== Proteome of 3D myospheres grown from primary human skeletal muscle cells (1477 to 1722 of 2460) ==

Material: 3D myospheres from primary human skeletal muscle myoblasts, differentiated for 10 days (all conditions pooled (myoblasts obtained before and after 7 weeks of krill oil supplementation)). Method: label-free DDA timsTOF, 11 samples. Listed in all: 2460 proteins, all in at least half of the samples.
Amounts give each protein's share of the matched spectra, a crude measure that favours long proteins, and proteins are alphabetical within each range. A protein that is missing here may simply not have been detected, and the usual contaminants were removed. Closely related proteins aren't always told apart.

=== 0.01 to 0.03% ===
ABCD3 (ATP-binding cassette sub-family D member 3) [P28288]; ABHD12 (Lysophosphatidylserine lipase ABHD12) [Q8N2K0]; ACAP2 (Arf-GAP with coiled-coil, ANK repeat and PH domain-containing protein 2) [Q15057]; ACP1 (Low molecular weight phosphotyrosine protein phosphatase) [P24666]; ACSF3 (Malonate--CoA ligase ACSF3, mitochondrial) [Q4G176]; ACY1 (Aminoacylase-1) [Q03154]; ADAM9 (Disintegrin and metalloproteinase domain-containing protein 9) [Q13443]; ADSS2 (Adenylosuccinate synthetase isozyme 2) [P30520]; AGTRAP (Type-1 angiotensin II receptor-associated protein) [Q6RW13]; ALDH4A1 (Delta-1-pyrroline-5-carboxylate dehydrogenase, mitochondrial) [P30038].
APOL2 (Apolipoprotein L2) [Q9BQE5]; APP (Amyloid-beta precursor protein) [P05067]; ARMCX1 (Armadillo repeat-containing X-linked protein 1) [Q9P291]; ARPC3 (Actin-related protein 2/3 complex subunit 3) [O15145]; ARSB (Arylsulfatase B) [P15848]; ATXN10 (Ataxin-10) [Q9UBB4]; BGN (Biglycan) [P21810]; BLVRA (Biliverdin reductase A) [P53004]; BTN3A3 (Butyrophilin subfamily 3 member A3) [O00478]; C8orf82 (UPF0598 protein C8orf82) [Q6P1X6].
CAPN5 (Calpain-5) [O15484]; CCDC127 (Coiled-coil domain-containing protein 127) [Q96BQ5]; CD59 (CD59 glycoprotein) [P13987]; CD63 (CD63 antigen) [P08962]; CD9 (CD9 antigen) [P21926]; CFL2 (Cofilin-2) [Q9Y281]; CHCHD2 (Coiled-coil-helix-coiled-coil-helix domain-containing protein 2) [Q9Y6H1]; CIRBP (Cold-inducible RNA-binding protein) [Q14011]; CISD2 (CDGSH iron-sulfur domain-containing protein 2) [Q8N5K1]; CLINT1 (Clathrin interactor 1) [Q14677].
COMMD3 (COMM domain-containing protein 3) [Q9UBI1]; COPG2 (Coatomer subunit gamma-2) [Q9UBF2]; COPS5 (COP9 signalosome complex subunit 5) [Q92905]; COPS7A (COP9 signalosome complex subunit 7a) [Q9UBW8]; COPS8 (COP9 signalosome complex subunit 8) [Q99627]; COQ9 (Ubiquinone biosynthesis protein COQ9, mitochondrial) [O75208]; CPSF7 (Cleavage and polyadenylation specificity factor subunit 7) [Q8N684]; CRK (Adapter molecule crk) [P46108]; CTBP1 (C-terminal-binding protein 1) [Q13363]; CUL3 (Cullin-3) [Q13618].
CUL5 (Cullin-5) [Q93034]; DARS2 (Aspartate--tRNA ligase, mitochondrial) [Q6PI48]; DBI (Acyl-CoA-binding protein) [P07108]; DCTN4 (Dynactin subunit 4) [Q9UJW0]; DENR (Density-regulated protein) [O43583]; DHCR7 (7-dehydrocholesterol reductase) [Q9UBM7]; DHRS1 (Dehydrogenase/reductase SDR family member 1) [Q96LJ7]; DIABLO (Diablo IAP-binding mitochondrial protein) [Q9NR28]; DPYSL3 (Dihydropyrimidinase-related protein 3) [Q14195]; DTYMK (Thymidylate kinase) [P23919].
DUSP3 (Dual specificity protein phosphatase 3) [P51452]; ECE1 (Endothelin-converting enzyme 1) [P42892]; EEF1E1 (Eukaryotic translation elongation factor 1 epsilon-1) [O43324]; EGFR (Epidermal growth factor receptor) [P00533]; EIF2A (Eukaryotic translation initiation factor 2A) [Q9BY44]; EIF2S2 (Eukaryotic translation initiation factor 2 subunit 2) [P20042]; EIF3G (Eukaryotic translation initiation factor 3 subunit G) [O75821]; EIF4E (Eukaryotic translation initiation factor 4E) [P06730]; EXOC2 (Exocyst complex component 2) [Q96KP1]; EXOC4 (Exocyst complex component 4) [Q96A65].
EXOC6B (Exocyst complex component 6B) [Q9Y2D4]; FAM114A1 (Protein NOXP20) [Q8IWE2]; FAM162A (Protein FAM162A) [Q96A26]; FBLN5 (Fibulin-5) [Q9UBX5]; FBN2 (Fibrillin-2) [P35556]; FLAD1 (FAD synthase) [Q8NFF5]; FUBP3 (Far upstream element-binding protein 3) [Q96I24]; FUCA2 (Plasma alpha-L-fucosidase) [Q9BTY2]; FUS (RNA-binding protein FUS) [P35637]; FYCO1 (FYVE and coiled-coil domain-containing protein 1) [Q9BQS8].
GADD45GIP1 (Large ribosomal subunit protein mL64) [Q8TAE8]; GATD1 (Glutamine amidotransferase-like class 1 domain-containing protein 1) [Q8NB37]; GGCX (Vitamin K-dependent gamma-carboxylase) [P38435]; GLT8D1 (Glycosyltransferase 8 domain-containing protein 1) [Q68CQ7]; GNA13 (Guanine nucleotide-binding protein subunit alpha-13) [Q14344]; GNAQ (Guanine nucleotide-binding protein G(q) subunit alpha) [P50148]; GNPDA2 (Glucosamine-6-phosphate deaminase 2) [Q8TDQ7]; GOLGA2 (Golgin subfamily A member 2) [Q08379]; GOT1 (Aspartate aminotransferase, cytoplasmic) [P17174]; GPAA1 (GPI-anchor transamidase component GPAA1) [O43292].
GPC6 (Glypican-6) [Q9Y625]; GPX4 (Phospholipid hydroperoxide glutathione peroxidase GPX4) [P36969]; GSS (Glutathione synthetase) [P48637]; GSTM1 (Glutathione S-transferase Mu 1) [P09488]; GTPBP4 (GTP-binding protein 4) [Q9BZE4]; H1-10 (Histone H1.10) [Q92522]; H2AZ1 (Histone H2A.Z) [P0C0S5]; HARS1 (Histidine--tRNA ligase, cytoplasmic) [P12081]; HDHD5 (Haloacid dehalogenase-like hydrolase domain-containing 5) [Q9BXW7]; HINT2 (Adenosine 5'-monophosphoramidase HINT2) [Q9BX68].
HLA-C (HLA class I histocompatibility antigen, C alpha chain) [P10321]; HS2ST1 (Heparan sulfate 2-O-sulfotransferase 1) [Q7LGA3]; IDUA (Alpha-L-iduronidase) [P35475]; IPO4 (Importin-4) [Q8TEX9]; ISCU (Iron-sulfur cluster assembly enzyme ISCU) [Q9H1K1]; KANK2 (KN motif and ankyrin repeat domain-containing protein 2) [Q63ZY3]; KDELR1 (ER lumen protein-retaining receptor 1) [P24390]; KIRREL1 (Kin of IRRE-like protein 1) [Q96J84]; KPNA1 (Importin subunit alpha-5) [P52294]; LACTB2 (Endoribonuclease LACTB2) [Q53H82].
LAMTOR4 (Ragulator complex protein LAMTOR4) [Q0VGL1]; LIMS1 (LIM and senescent cell antigen-like-containing domain protein 1) [P48059]; LOX (Protein-lysine 6-oxidase) [P28300]; LUC7L3 (Luc7-like protein 3) [O95232]; LUM (Lumican) [P51884]; LYPLA1 (Acyl-protein thioesterase 1) [O75608]; LYPLAL1 (Lysophospholipase-like protein 1) [Q5VWZ2]; MACROH2A2 (Core histone macro-H2A.2) [Q9P0M6]; MAPK1 (Mitogen-activated protein kinase 1) [P28482]; MESD (LRP chaperone MESD) [Q14696].
MICOS13 (MICOS complex subunit MIC13) [Q5XKP0]; MICU1 (Calcium uptake protein 1, mitochondrial) [Q9BPX6]; MICU2 (Calcium uptake protein 2, mitochondrial) [Q8IYU8]; MLYCD (Malonyl-CoA decarboxylase, mitochondrial) [O95822]; MMAA (Methylmalonic aciduria type A protein, mitochondrial) [Q8IVH4]; MMS19 (MMS19 nucleotide excision repair protein homolog) [Q96T76]; MOXD1 (DBH-like monooxygenase protein 1) [Q6UVY6]; MPC2 (Mitochondrial pyruvate carrier 2) [O95563]; MRPL13 (Large ribosomal subunit protein uL13m) [Q9BYD1]; MRPL15 (Large ribosomal subunit protein uL15m) [Q9P015].
MRPS25 (Small ribosomal subunit protein mS25) [P82663]; MRPS28 (Small ribosomal subunit protein bS1m) [Q9Y2Q9]; MTIF2 (Translation initiation factor IF-2, mitochondrial) [P46199]; NACA (Nascent polypeptide-associated complex subunit alpha, muscle-specific form) [E9PAV3]; NAGA (Alpha-N-acetylgalactosaminidase) [P17050]; NCBP1 (Nuclear cap-binding protein subunit 1) [Q09161]; NDUFA11 (NADH dehydrogenase [ubiquinone] 1 alpha subcomplex subunit 11) [Q86Y39]; NDUFA12 (NADH dehydrogenase [ubiquinone] 1 alpha subcomplex subunit 12) [Q9UI09]; NDUFA13 (NADH dehydrogenase [ubiquinone] 1 alpha subcomplex subunit 13) [Q9P0J0]; NDUFA2 (NADH dehydrogenase [ubiquinone] 1 alpha subcomplex subunit 2) [O43678].
NDUFA7 (NADH dehydrogenase [ubiquinone] 1 alpha subcomplex subunit 7) [O95182]; NDUFAF3 (NADH dehydrogenase [ubiquinone] 1 alpha subcomplex assembly factor 3) [Q9BU61]; NDUFB4 (NADH dehydrogenase [ubiquinone] 1 beta subcomplex subunit 4) [O95168]; NDUFB9 (NADH dehydrogenase [ubiquinone] 1 beta subcomplex subunit 9) [Q9Y6M9]; NDUFS6 (NADH dehydrogenase [ubiquinone] iron-sulfur protein 6, mitochondrial) [O75380]; NDUFS7 (NADH dehydrogenase [ubiquinone] iron-sulfur protein 7, mitochondrial) [O75251]; NIF3L1 (NIF3-like protein 1) [Q9GZT8]; NIFK (MKI67 FHA domain-interacting nucleolar phosphoprotein) [Q9BYG3]; NME3 (Nucleoside diphosphate kinase 3) [Q13232]; NOC2L (Nucleolar complex protein 2 homolog) [Q9Y3T9].
NPEPL1 (Probable aminopeptidase NPEPL1) [Q8NDH3]; NT5C2 (Cytosolic purine 5'-nucleotidase) [P49902]; NUP107 (Nuclear pore complex protein Nup107) [P57740]; NUP188 (Nucleoporin NUP188) [Q5SRE5]; NUP43 (Nucleoporin Nup43) [Q8NFH3]; NUP85 (Nuclear pore complex protein Nup85) [Q9BW27]; NUP98 (Nuclear pore complex protein Nup98-Nup96) [P52948]; OXA1L (Mitochondrial inner membrane protein OXA1L) [Q15070]; OXSM (3-oxoacyl-[acyl-carrier-protein] synthase, mitochondrial) [Q9NWU1]; P3H3 (Prolyl 3-hydroxylase 3) [Q8IVL6].
PALLD (Palladin) [Q8WX93]; PAM16 (Mitochondrial import inner membrane translocase subunit TIM16) [Q9Y3D7]; PARVA (Alpha-parvin) [Q9NVD7]; PCYT1A (Choline-phosphate cytidylyltransferase A) [P49585]; PDF (Peptide deformylase, mitochondrial) [Q9HBH1]; PDGFRB (Platelet-derived growth factor receptor beta) [P09619]; PDLIM1 (PDZ and LIM domain protein 1) [O00151]; PDXK (Pyridoxal kinase) [O00764]; PEF1 (Peflin) [Q9UBV8]; PFDN2 (Prefoldin subunit 2) [Q9UHV9].
PFN2 (Profilin-2) [P35080]; PGAM5 (Serine/threonine-protein phosphatase PGAM5, mitochondrial) [Q96HS1]; PIGK (GPI-anchor transamidase) [Q92643]; PIN1 (Peptidyl-prolyl cis-trans isomerase NIMA-interacting 1) [Q13526]; PITPNA (Phosphatidylinositol transfer protein alpha isoform) [Q00169]; PLD3 (5'-3' exonuclease PLD3) [Q8IV08]; PLGRKT (Plasminogen receptor (KT)) [Q9HBL7]; PPA1 (Inorganic pyrophosphatase) [Q15181]; PPIF (Peptidyl-prolyl cis-trans isomerase F, mitochondrial) [P30405]; PPP1CB (Serine/threonine-protein phosphatase PP1-beta catalytic subunit) [P62140].
PRKAA1 (5'-AMP-activated protein kinase catalytic subunit alpha-1) [Q13131]; PRKAG1 (5'-AMP-activated protein kinase subunit gamma-1) [P54619]; PROCR (Endothelial protein C receptor) [Q9UNN8]; PRPF31 (U4/U6 small nuclear ribonucleoprotein Prp31) [Q8WWY3]; PRRC1 (Protein PRRC1) [Q96M27]; PSMB6 (Proteasome subunit beta type-6) [P28072]; PUF60 (Poly(U)-binding-splicing factor PUF60) [Q9UHX1]; PURB (Transcriptional regulator protein Pur-beta) [Q96QR8]; PYCR2 (Pyrroline-5-carboxylate reductase 2) [Q96C36]; RAB23 (Ras-related protein Rab-23) [Q9ULC3].
RANBP1 (Ran-specific GTPase-activating protein) [P43487]; RAP2B (Ras-related protein Rap-2b) [P61225]; RBMS1 (RNA-binding motif, single-stranded-interacting protein 1) [P29558]; RBX1 (E3 ubiquitin-protein ligase RBX1) [P62877]; RDX (Radixin) [P35241]; REEP5 (Receptor expression-enhancing protein 5) [Q00765]; RMDN1 (Regulator of microtubule dynamics protein 1) [Q96DB5]; RMDN3 (Regulator of microtubule dynamics protein 3) [Q96TC7]; RPL13A (Large ribosomal subunit protein uL13) [P40429]; RPL35A (Large ribosomal subunit protein eL33) [P18077].
RPL38 (Large ribosomal subunit protein eL38) [P63173]; RPS19 (Small ribosomal subunit protein eS19) [P39019]; RPS27 (Small ribosomal subunit protein eS27) [P42677]; RRAGC (Ras-related GTP-binding protein C) [Q9HB90]; RRP12 (RRP12-like protein) [Q5JTH9]; SBDS (Ribosome maturation protein SBDS) [Q9Y3A5]; SCAMP4 (Secretory carrier-associated membrane protein 4) [Q969E2]; SCRN1 (Secernin-1) [Q12765]; SERPINB6 (Serpin B6) [P35237]; SET (Protein SET) [Q01105].
SF3A3 (Splicing factor 3A subunit 3) [Q12874]; SF3B6 (Splicing factor 3B subunit 6) [Q9Y3B4]; SGTA (Small glutamine-rich tetratricopeptide repeat-containing protein alpha) [O43765]; SH3BGRL3 (SH3 domain-binding glutamic acid-rich-like protein 3) [Q9H299]; SH3GL1 (Endophilin-A2) [Q99961]; SKIC8 (Superkiller complex protein 8) [Q9GZS3]; SLC25A4 (ADP/ATP translocase 1) [P12235]; SLC44A1 (Choline transporter-like protein 1) [Q8WWI5]; SMC1A (Structural maintenance of chromosomes protein 1A) [Q14683]; SMU1 (WD40 repeat-containing protein SMU1) [Q2TAY7].
SNRPC (U1 small nuclear ribonucleoprotein C) [P09234]; SNRPG (Small nuclear ribonucleoprotein G) [P62308]; SNRPN (Small nuclear ribonucleoprotein-associated protein N) [P63162]; SNX1 (Sorting nexin-1) [Q13596]; SNX5 (Sorting nexin-5) [Q9Y5X3]; SP100 (Nuclear autoantigen Sp-100) [P23497]; SPG21 (Maspardin) [Q9NZD8]; SPRYD4 (SPRY domain-containing protein 4) [Q8WW59]; SRSF10 (Serine/arginine-rich splicing factor 10) [O75494]; SRSF2 (Serine/arginine-rich splicing factor 2) [Q01130].
SSBP1 (Single-stranded DNA-binding protein, mitochondrial) [Q04837]; SSR1 (Translocon-associated protein subunit alpha) [P43307]; STING1 (Stimulator of interferon genes protein) [Q86WV6]; SUPV3L1 (ATP-dependent RNA helicase SUPV3L1, mitochondrial) [Q8IYB8]; SVIL (Supervillin) [O95425]; TARS2 (Threonine--tRNA ligase, mitochondrial) [Q9BW92]; TBK1 (Serine/threonine-protein kinase TBK1) [Q9UHD2]; TCERG1 (Transcription elongation regulator 1) [O14776]; TIMP3 (Metalloproteinase inhibitor 3) [P35625]; TM9SF1 (Transmembrane 9 superfamily member 1) [O15321].
TMEM11 (Transmembrane protein 11, mitochondrial) [P17152]; TMEM33 (Transmembrane protein 33) [P57088]; TOLLIP (Toll-interacting protein) [Q9H0E2]; TRNT1 (CCA tRNA nucleotidyltransferase 1, mitochondrial) [Q96Q11]; TUBA4A (Tubulin alpha-4A chain) [P68366]; TXNDC17 (Thioredoxin domain-containing protein 17) [Q9BRA2]; UBXN1 (UBX domain-containing protein 1) [Q04323]; USP7 (Ubiquitin carboxyl-terminal hydrolase 7) [Q93009]; UTP15 (U3 small nucleolar RNA-associated protein 15 homolog) [Q8TED0]; VPS29 (Vacuolar protein sorting-associated protein 29) [Q9UBQ0].
VPS33A (Vacuolar protein sorting-associated protein 33A) [Q96AX1]; VTA1 (Vacuolar protein sorting-associated protein VTA1 homolog) [Q9NP79]; WDR3 (WD repeat-containing protein 3) [Q9UNX4]; XPO7 (Exportin-7) [Q9UIA9]; YES1 (Tyrosine-protein kinase Yes) [P07947]; ZYX (Zyxin) [Q15942].